**Prepl – Prolyl endopeptidase-like in Rattus norvegicus**

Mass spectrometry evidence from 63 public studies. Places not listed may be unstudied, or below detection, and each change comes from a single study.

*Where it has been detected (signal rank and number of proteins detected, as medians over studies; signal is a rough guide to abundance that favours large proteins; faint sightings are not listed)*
- neurointermediate lobe of pituitary; no. 520 of 7400 (2 studies, 430 to 610)
- medial amygdala; no. 500 of 4500 (1 study)
- lateral septum; no. 590 of 3800 (1 study)
- INS-1E cells; no. 880 of 6300 (2 studies, 740 to 1000)
- medial prefrontal cortex; no. 760 of 4500 (1 study)
- frontal cortex; no. 880 of 5800 (2 studies, 730 to 1000)
- spinal dorsal horn; no. 560 of 1700 (1 study)
- nucleus accumbens; no. 1100 of 5900 (2 studies, 970 to 1200)
- hippocampus; no. 930 of 4400 (9 studies, middle half 690 to 1200)
- skeletal muscle; no. 600 of 1700 (1 study)
- INS-1 832/13 cells; no. 820 of 3200 (1 study)
- spinal cord; no. 1200 of 5500 (4 studies, 750 to 1600)
- trigeminal ganglion; no. 1200 of 4800 (1 study)
- cerebral cortex; no. 1100 of 3900 (1 study)
- left atrium; no. 1300 of 5600 (1 study)
- cultured neuronal cells; no. 1500 of 6300 (1 study)
- visual cortex; no. 820 of 1900 (1 study)
- neocortex; no. 1100 of 3300 (1 study)
- brain; no. 1100 of 3200 (9 studies, middle half 810 to 1400)
- right ventricle; no. 1400 of 5300 (1 study)
- INS-1 cells; no. 1400 of 5000 (1 study)
- right atrium; no. 1500 of 5700 (1 study)
- cerebellar white matter; no. 1500 of 4900 (1 study)
- cortical neurons; no. 1300 of 3300 (2 studies)
- cerebellum molecular layer; no. 1700 of 5100 (1 study)
- PC12 cells; no. 1400 of 3600 (3 studies, 640 to 2200)
- left ventricle; no. 1800 of 5400 (1 study)
- lung; no. 2000 of 6400 (2 studies, 1400 to 2600)
- cardiomyocytes; no. 1900 of 5500 (1 study)
- heart; no. 1900 of 4400 (7 studies, 740 to 2600)
- heart ventricle; no. 1400 of 2100 (1 study)
- testis; no. 1800 of 2900 (1 study)
- oligodendrocyte precursor cells; no. 2200 of 3400 (1 study)
- heart left ventricle; no. 2200 of 3400 (3 studies, 1400 to 2400)
- atrial cardiomyocytes; no. 2900 of 4400 (1 study)
- primitive heart tube; no. 4100 of 7100 (1 study)

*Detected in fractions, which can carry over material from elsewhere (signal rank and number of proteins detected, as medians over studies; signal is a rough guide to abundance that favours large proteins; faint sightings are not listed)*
- INS-1E cells, cytoplasm; no. 580 of 6800 (1 study)
- frontal cortex, synaptosomes; no. 980 of 6700 (1 study)
- cultured neuronal cells, culture medium; no. 690 of 2900 (1 study)
- INS-1E cells, membranes; no. 1600 of 9300 (1 study)

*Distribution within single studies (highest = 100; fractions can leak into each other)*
- brain 100, skeletal muscle 66, heart 49, lung 14, down to testis 10
- fractions of INS-1E cells: cytoplasm 100, whole 40, membranes 22, nucleus 4

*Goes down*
- thapsigargin 200 nM (24 h) vs untreated, in rat INS-1E insulinoma cells: 1.6× (n=2)
- iE-DAP with CDX vs iE-DAP alone, in rat alveolar macrophage NR8383 cells: 1.6× (n=4)
- 3D spheroid culture vs 2D monolayer culture, in primary cells from DMBA-induced mammary tumours of female Wistar rats, expanded in culture: 1.7× (n=5)

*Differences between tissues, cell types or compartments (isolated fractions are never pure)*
- brain vs liver, in Rattus norvegicus: quantified only in brain (n=3)
- cytoplasm vs total lysate, in Rattus norvegicus INS-1E cells: 1.9× higher (n=3)
- membrane fraction vs total lysate, in Rattus norvegicus INS-1E cells: 2.2× lower (n=3)
- nucleus vs total lysate, in Rattus norvegicus INS-1E cells: 9.9× lower (n=3)